Metabolites identified in methanol extracts of untreated maize (Zea mays) tissue

Corn plants served as untreated controls in an experiment on how the soil bacterium Bacillus subtilis, a common plant-associated and growth-promoting microbe, affects maize chemistry. Plant tissue was dissected, extracted with methanol, and profiled by untargeted LC-MS/MS. Compounds were named by matching fragmentation spectra to reference libraries, so only a subset of the metabolome is represented.

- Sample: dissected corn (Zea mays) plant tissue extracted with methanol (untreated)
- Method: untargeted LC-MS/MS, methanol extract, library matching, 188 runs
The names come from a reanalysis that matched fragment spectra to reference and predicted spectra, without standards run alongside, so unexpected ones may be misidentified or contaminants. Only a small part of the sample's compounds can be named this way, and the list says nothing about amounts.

- Feruloyltyramine	identified in 74 of 188 runs
- Feruloylputrescine	identified in 57 of 188 runs
- Pantothenic acid	identified in 45 of 188 runs
- Loliolide	identified in 28 of 188 runs
- Dicoumaroylspermidine	identified in 25 of 188 runs
- Sinapyl alcohol	identified in 25 of 188 runs
- Diferuloylputrescine	identified in 23 of 188 runs
- pyroGlu-Pro	identified in 20 of 188 runs
- Diferuloylspermidine	identified in 18 of 188 runs
- Isoschaftoside	identified in 16 of 188 runs
- p-Coumaric acid	identified in 14 of 188 runs
- HDMBOA	identified in 11 of 188 runs
- Lumichrome	identified in 10 of 188 runs

Hydroxycinnamic acid amides of polyamines stand out, including feruloyltyramine, feruloylputrescine, diferuloylputrescine, and di-acylated spermidine conjugates; grasses accumulate these phenolamides in cell walls and as defence compounds. HDMBOA, a benzoxazinoid typical of maize defence chemistry, and the flavone C-glycoside isoschaftoside are also identified. Library matching alone does not separate isomers, so names such as isoschaftoside may stand for closely related compounds.